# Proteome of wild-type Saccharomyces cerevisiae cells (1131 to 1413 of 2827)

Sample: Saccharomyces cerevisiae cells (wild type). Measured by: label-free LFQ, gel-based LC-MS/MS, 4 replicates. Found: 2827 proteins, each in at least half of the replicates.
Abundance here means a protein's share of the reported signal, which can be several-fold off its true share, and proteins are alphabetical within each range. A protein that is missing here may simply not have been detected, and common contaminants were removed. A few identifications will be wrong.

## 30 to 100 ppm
gene	accession	protein_name
ACP1	P32463	Acyl carrier protein, mitochondrial
ADP1	P25371	Probable ATP-dependent permease
AGE2	P40529	ADP-ribosylation factor GTPase-activating protein effector protein 2
AIM41	Q12032	Altered inheritance of mitochondria protein 41, mitochondrial
AIM7	Q12156	Protein AIM7
ALG11	P53954	GDP-Man:Man(3)GlcNAc(2)-PP-Dol alpha-1,2-mannosyltransferase
ALG12	P53730	Dol-P-Man:Man(7)GlcNAc(2)-PP-Dol alpha-1,6-mannosyltransferase
APL5	Q08951	AP-3 complex subunit delta
ARC40	P38328	Actin-related protein 2/3 complex subunit 1
ARE2	P53629	Sterol O-acyltransferase 2
ARH1	P48360	Probable NADPH:adrenodoxin oxidoreductase, mitochondrial
ARP4	P80428	Actin-related protein 4
ATP15	P21306	ATP synthase subunit epsilon, mitochondrial
ATP20	Q12233	ATP synthase subunit g, mitochondrial
AVL9	Q12500	Late secretory pathway protein AVL9
BDF1	P35817	Bromodomain-containing factor 1
BET3	P36149	Trafficking protein particle complex subunit BET3
BFR2	Q06631	Protein BFR2
BGL2	P15703	Glucan 1,3-beta-glucosidase
BI4	P03879	Intron-encoded RNA maturase bI4
BMS1	Q08965	Ribosome biogenesis protein BMS1
BNA1	P47096	3-hydroxyanthranilate 3,4-dioxygenase
BNA5	Q05979	Kynureninase
BNI1	P41832	Protein BNI1
BRE1	Q07457	E3 ubiquitin-protein ligase BRE1
BRO1	P48582	Vacuolar-sorting protein BRO1
BZZ1	P38822	Protein BZZ1
CAB4	P53332	Phosphopantetheine adenylyltransferase
CCA1	P21269	CCA tRNA nucleotidyltransferase, mitochondrial
CCR4	P31384	CCR4-Not complex 3'-5'-exoribonuclease subunit Ccr4
CDC11	P32458	Cell division control protein 11
CDC42	P19073	Cell division control protein 42
CDC55	Q00362	Protein phosphatase PP2A regulatory subunit B
CEG1	Q01159	mRNA-capping enzyme subunit alpha
CET1	O13297	mRNA-capping enzyme subunit beta
CEX1	Q12453	Cytoplasmic export protein 1
CHO2	P05374	Phosphatidylethanolamine N-methyltransferase
CHS3	P29465	Chitin synthase 3
CIR2	Q08822	Probable electron transfer flavoprotein-ubiquinone oxidoreductase, mitochondrial
CKA1	P15790	Casein kinase II subunit alpha
CLC1	P17891	Clathrin light chain
COX4	P04037	Cytochrome c oxidase subunit 4, mitochondrial
COY1	P34237	Protein CASP
CPR7	P47103	Peptidyl-prolyl cis-trans isomerase CYP7
CSL4	P53859	Exosome complex component CSL4
CTS1	P29029	Endochitinase
CYB5	P40312	Cytochrome b5
DBP3	P20447	ATP-dependent RNA helicase DBP3
DDI1	P40087	DNA damage-inducible protein 1
DDP1	Q99321	Diphosphoinositol polyphosphate phosphohydrolase DDP1
DDR48	P18899	Stress protein DDR48
DIP2	Q12220	U3 small nucleolar RNA-associated protein 12
DJP1	P40564	DnaJ-like protein 1
DOG2/DOG1	P38773	2-deoxyglucose-6-phosphate phosphatase 2
DOM34	P33309	Protein DOM34
DOP1	Q03921	Protein DOP1
DOT6	P40059	Transcriptional regulatory protein DOT6
DPH1	P40487	2-(3-amino-3-carboxypropyl)histidine synthase subunit 1
DPH2	P32461	2-(3-amino-3-carboxypropyl)histidine synthase subunit 2
DSD1	P53095	D-serine dehydratase
DST1	P07273	Transcription elongation factor S-II
DUG2	P38149	Probable di- and tripeptidase DUG2
DUS3	Q06053	tRNA-dihydrouridine(47) synthase [NAD(P)(+)]
EAP1	P36041	Protein EAP1
ECM14	P38836	Inactive metallocarboxypeptidase ECM14
ECM16	Q04217	Probable ATP-dependent RNA helicase DHR1
ECM32	P32644	Putative ATP-dependent RNA helicase ECM32
EDC3	P39998	Enhancer of mRNA-decapping protein 3
ELP3	Q02908	Elongator complex protein 3
EMC2	P47133	ER membrane protein complex subunit 2
EMC5	P40540	ER membrane protein complex subunit 5
ERG2	P32352	C-8 sterol isomerase ERG2
ERP4	Q12450	Protein ERP4
ERV25	P54837	Endoplasmic reticulum vesicle protein 25
EXG1	P23776	Glucan 1,3-beta-glucosidase I/II
FAA3	P39002	Long-chain-fatty-acid--CoA ligase 3
FDC1	Q03034	Ferulic acid decarboxylase 1
FET3	P38993	Iron transport multicopper oxidase FET3
FMP52	P40008	Protein FMP52, mitochondrial
FPR2	P32472	Peptidyl-prolyl cis-trans isomerase FPR2
FRA1	Q07825	Putative Xaa-Pro aminopeptidase FRA1
FSF1	Q12029	Sideroflexin FSF1
FUN30	P31380	ATP-dependent helicase FUN30
GBP2	P25555	Serine/arginine (SR)-type shuttling mRNA binding protein GBP2
GCD10	P41814	tRNA (adenine(58)-N(1))-methyltransferase non-catalytic subunit TRM6
GCD7	P32502	Translation initiation factor eIF2B subunit beta
GIM3	P53900	Prefoldin subunit 4
GIR2	Q03768	Protein GIR2
GNA1	P43577	Glucosamine 6-phosphate N-acetyltransferase
GRX3	Q03835	Monothiol glutaredoxin-3
GRX5	Q02784	Monothiol glutaredoxin-5, mitochondrial
GUT2	P32191	Glycerol-3-phosphate dehydrogenase, mitochondrial
HBS1	P32769	Elongation factor 1 alpha-like protein
HEL2	Q05580	E3 ubiquitin-protein ligase HEL2
IAH1	P41734	Isoamyl acetate-hydrolyzing esterase
ISD11	Q6Q560	Protein ISD11
ISN1	Q99312	IMP-specific 5'-nucleotidase 1
IST2	P38250	Increased sodium tolerance protein 2
IXR1	P33417	Intrastrand cross-link recognition protein
KEL1	P38853	Kelch repeat-containing protein 1
KKQ8	P36004	Probable serine/threonine-protein kinase KKQ8
KRE5	P22023	Killer toxin-resistance protein 5
LCB1	P25045	Serine palmitoyltransferase 1
LCP5	P40079	U3 small nucleolar ribonucleoprotein protein LCP5
LOC1	P43586	60S ribosomal subunit assembly/export protein LOC1
LRP1	P38801	Exosome complex protein LRP1
LSB3	P43603	LAS seventeen-binding protein 3
LSM2	P38203	LSM complex subunit LSM2
LSM7	P53905	LSM complex subunit LSM7
MAK5	P38112	ATP-dependent RNA helicase MAK5
MAS1	P10507	Mitochondrial-processing peptidase subunit beta
MCM4	P30665	DNA replication licensing factor MCM4
MCM6	P53091	DNA replication licensing factor MCM6
MDR1	P53258	GTPase-activating protein GYP2
MEF1	P25039	Elongation factor G, mitochondrial
MET12	P46151	Methylenetetrahydrofolate reductase 1
MET14	Q02196	Adenylyl-sulfate kinase
MKT1	P40850	Post-transcriptional regulator MKT1
MPP10	P47083	U3 small nucleolar RNA-associated protein MPP10
MPT5	P39016	Suppressor protein MPT5
MRP1	P10662	Small ribosomal subunit protein mS43
MRPL3	P36516	Large ribosomal subunit protein mL44
MRS6	P32864	Rab proteins geranylgeranyltransferase component A
MSN5	P52918	Protein MSN5
NAB3	P38996	Nuclear polyadenylated RNA-binding protein 3
NAM7	P30771	ATP-dependent helicase NAM7
NDI1	P32340	Rotenone-insensitive NADH-ubiquinone oxidoreductase, mitochondrial
NET1	P47035	Nucleolar protein NET1
NIC96	P34077	Nucleoporin NIC96
NMD5	P46970	Nonsense-mediated mRNA decay protein 5
NNT1	Q05874	Protein N-terminal and lysine N-methyltransferase EFM7
NOB1	Q08444	20S-pre-rRNA D-site endonuclease NOB1
NOC3	Q07896	Nucleolar complex-associated protein 3
NOP10	Q6Q547	H/ACA ribonucleoprotein complex subunit NOP10
NOP14	Q99207	Nucleolar complex protein 14
NOP9	P47077	Nucleolar protein 9
NOT3	P06102	General negative regulator of transcription subunit 3
NOT5	Q12514	General negative regulator of transcription subunit 5
NPA3	P47122	GPN-loop GTPase 1
NPL4	P33755	Nuclear protein localization protein 4
NPY1	P53164	NAD-capped RNA hydrolase NPY1
NRD1	P53617	Protein NRD1
NSE3	Q05541	Non-structural maintenance of chromosome element 3
NTH1	P32356	Cytosolic neutral trehalase
NUP100	Q02629	Nucleoporin NUP100/NSP100
NUP116	Q02630	Nucleoporin NUP116/NSP116
NUP188	P52593	Nucleoporin NUP188
NUP192	P47054	Nucleoporin NUP192
NUP85	P46673	Nucleoporin NUP85
NUT1	P53114	Mediator of RNA polymerase II transcription subunit 5
NVJ2	Q06833	Nucleus-vacuole junction protein 2
OAC1	P32332	Mitochondrial oxaloacetate transport protein
OM14	P38325	Mitochondrial outer membrane protein OM14
OSM1	P21375	Fumarate reductase 2
PAC10	P48363	Prefoldin subunit 3
PAM16	P42949	Mitochondrial import inner membrane translocase subunit TIM16
PBP1	P53297	PAB1-binding protein 1
PBP4	Q07362	Protein PBP4
PBR1	P53878	Uncharacterized oxidoreductase YNL181W
PET10	P36139	Protein PET10
PHO5	P00635	Repressible acid phosphatase
PHO85	P17157	Cyclin-dependent protein kinase PHO85
PHO86	P46956	Inorganic phosphate transporter PHO86
PIS1	P06197	CDP-diacylglycerol--inositol 3-phosphatidyltransferase
POL2	P21951	DNA polymerase epsilon catalytic subunit A
PSP2	P50109	Protein PSP2
PTC7	P38797	Protein phosphatase 2C homolog 7, mitochondrial
PUP1	P25043	Proteasome subunit beta type-2
PUP3	P25451	Proteasome subunit beta type-3
RAD23	P32628	UV excision repair protein RAD23
RAI1	P53063	Decapping nuclease RAI1
RBD2	Q12270	Rhomboid-type serine protease 2
RDH54	P38086	DNA repair and recombination protein RDH54
RDL1	Q12305	Thiosulfate:glutathione sulfurtransferase
REH1	Q06709	Cytoplasmic 60S subunit biogenesis factor REH1
REI1	P38344	Cytoplasmic 60S subunit biogenesis factor REI1
REP2	P03872	Partitioning protein REP2
RER1	P25560	Protein RER1
RFA2	P26754	Replication factor A protein 2
RFC4	P40339	Replication factor C subunit 4
RFS1	P38234	Protein RFS1
RIA1	P53893	Ribosome assembly protein 1
RIB5	P38145	Riboflavin synthase
RIO2	P40160	Serine/threonine-protein kinase RIO2
RKM1	Q08961	Ribosomal lysine N-methyltransferase 1
RLF2	Q12495	Chromatin assembly factor 1 subunit A
RMT2	Q03305	Protein arginine N-methyltransferase 2
RNA14	P25298	mRNA 3'-end-processing protein RNA14
RNH70	P53331	RNA exonuclease 1
RPA12	P32529	DNA-directed RNA polymerase I subunit RPA12
RPA34	P47006	DNA-directed RNA polymerase I subunit RPA34
RPB3	P16370	DNA-directed RNA polymerase II subunit RPB3
RRP14	P36080	Ribosomal RNA-processing protein 14
RRP9	Q06506	Ribosomal RNA-processing protein 9
RRS1	Q08746	Regulator of ribosome biosynthesis
RSA4	P25382	Ribosome assembly protein 4
RSC3	Q06639	Chromatin structure-remodeling complex protein RSC3
RSC4	Q02206	Chromatin structure-remodeling complex subunit RSC4
RSC58	Q07979	Chromatin structure-remodeling complex protein RSC58
RSC9	Q03124	Chromatin structure-remodeling complex subunit RSC9
RSM23	Q01163	Small ribosomal subunit protein mS29
RSR1	P13856	Ras-related protein RSR1
RTG2	P32608	Retrograde regulation protein 2
SBH2	P52871	Protein transport protein SBH2
SCP1	Q08873	Transgelin
SDO1	Q07953	Ribosome maturation protein SDO1
SEC20	P28791	Protein transport protein SEC20
SEH1	P53011	Nucleoporin SEH1
SER3	P40054	D-3-phosphoglycerate dehydrogenase 1
SLX9	P53251	Ribosome biogenesis protein SLX9
SMC1	P32908	Structural maintenance of chromosomes protein 1
SMC3	P47037	Structural maintenance of chromosomes protein 3
SMM1	P53720	tRNA-dihydrouridine(20) synthase [NAD(P)+]
SMT3	Q12306	Ubiquitin-like protein SMT3
SNC2	P33328	Synaptobrevin homolog 2
SNQ2	P32568	Protein SNQ2
SPA2	P23201	Protein SPA2
SPE4	Q12455	Spermine synthase SPE4
SRP14	P38985	Signal recognition particle subunit SRP14
SRP21	P32342	Signal recognition particle subunit SRP21
SRP40	P32583	Suppressor protein SRP40
SRP72	P38688	Signal recognition particle subunit SRP72
SSA4	P22202	Heat shock protein SSA4
SUC2	P00724	Invertase 2
SYP1	P25623	Suppressor of yeast profilin deletion
TAE1	P38340	Alpha N-terminal protein methyltransferase 1
TAF12	Q03761	SAGA complex/transcription factor TFIID complex subunit TAF12
TAF14	P35189	Transcription initiation factor TFIID subunit 14
TAN1	P53072	tRNA acetyltransferase TAN1
TBF1	Q02457	Protein TBF1
TFG1	P41895	Transcription initiation factor IIF subunit alpha
TFG2	P41896	Transcription initiation factor IIF subunit beta
THO2	P53552	THO complex subunit 2
THP2	O13539	THO complex subunit THP2
TIM54	P47045	Mitochondrial import inner membrane translocase subunit TIM54
TMA16	Q08687	Translation machinery-associated protein 16
TMA64	Q04600	Translation machinery-associated protein 64
TMA7	Q3E764	Translation machinery-associated protein 7
TOH1	P46992	Probable circularly permuted 1,3-beta-glucanase YJL171C
TPK2	P06245	cAMP-dependent protein kinase type 2
TRM11	Q12463	tRNA (guanine(10)-N(2))-methyltransferase
TRM2	P33753	tRNA (uracil(54)-C(5))-methyltransferase
TRM7	P38238	tRNA (cytidine(32)/guanosine(34)-2'-O)-methyltransferase
TRM732	Q03496	tRNA (32-2'-O)-methyltransferase regulator TRM732
TVP18	Q04767	Golgi apparatus membrane protein TVP18
TY1B-MR2/TY1B-ER2	Q04670	Transposon Ty1-MR2 Gag-Pol polyprotein
TYR1	P20049	Prephenate dehydrogenase [NADP(+)]
TYW1	Q08960	S-adenosyl-L-methionine-dependent tRNA 4-demethylwyosine synthase
UBA4	P38820	Adenylyltransferase and sulfurtransferase UBA4
UBR1	P19812	E3 ubiquitin-protein ligase UBR1
UBX4	P54730	UBX domain-containing protein 4
UFD4	P33202	Ubiquitin fusion degradation protein 4
URB2	P47108	Nucleolar pre-ribosomal-associated protein 2
UTP13	Q05946	U3 small nucleolar RNA-associated protein 13
UTP18	P40362	U3 small nucleolar RNA-associated protein 18
UTP21	Q06078	U3 small nucleolar RNA-associated protein 21
UTP25	P40498	U3 small nucleolar RNA-associated protein 25
UTP4	Q06679	U3 small nucleolar RNA-associated protein 4
UTP9	P38882	U3 small nucleolar RNA-associated protein 9
VID27	P40157	Vacuolar import and degradation protein 27
VPS74	Q06385	Vacuolar protein sorting-associated protein 74
YBL028C	P38202	UPF0642 protein YBL028C
YBL055C	P34220	Deoxyribonuclease Tat-D
YBR053C	P38235	Uncharacterized protein YBR053C
YBR056W	P38081	Uncharacterized glycosyl hydrolase YBR056W
YBR242W	P38331	5'-deoxynucleotidase YBR242W
YCP4	P25349	Flavoprotein-like protein YCP4
YCR016W	P25617	Uncharacterized protein YCR016W
YDL086W	Q07505	Putative carboxymethylenebutenolidase
YGL039W	P53183	Putative uncharacterized oxidoreductase YGL039W
YGL242C	P53066	Ankyrin repeat-containing protein YGL242C
YGP1	P38616	Protein YGP1
YHI9	P38765	Uncharacterized isomerase YHI9
YIM1	P28625	Protein YIM1
YJR096W	P47137	Uncharacterized oxidoreductase YJR096W
YKL100C	P34248	Probable intramembrane protease YKL100C
YLH47	Q06493	LETM1 domain-containing protein YLH47, mitochondrial
YLR118C	Q12354	Acyl-protein thioesterase 1
YML079W	Q03629	Uncharacterized protein YML079W
YNL108C	P53929	Uncharacterized protein YNL108C
YPR172W	Q06608	Pyridoxamine 5'-phosphate oxidase homolog
YSA1	Q01976	ADP-ribose pyrophosphatase
YVH1	Q02256	Tyrosine-protein phosphatase YVH1